Cyanocobalamin reductase / alkylcobalamin dealkylase (Mmachc) in Mus musculus

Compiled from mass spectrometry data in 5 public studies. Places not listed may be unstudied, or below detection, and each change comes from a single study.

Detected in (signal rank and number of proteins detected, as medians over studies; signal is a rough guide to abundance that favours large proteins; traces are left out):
  fetal liver HSPCs | rank 1300 of 3800 (1 study)

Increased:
  6-AN/Cys@ZIF-8 (24 h) vs untreated, in mouse Hepa1-6 hepatoma cells: 2× (n=4)
  early pachytene vs zygotene spermatocytes, in sorted male germ cells from mouse testis: 3.6× (n=3)

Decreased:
  GATA-2 -77 enhancer mutant vs wild type, in FACS-sorted blood progenitor cells from mice: 2.5× (n=3)
  Ctu1 knockout vs control, both with 50 nM rapamycin, in mouse EPP2 pancreatic cancer cells with doxycycline-induced Cas9: 2× (n=5)
  zygotene vs leptotene spermatocytes, in sorted male germ cells from mouse testis: 2.1× (n=3)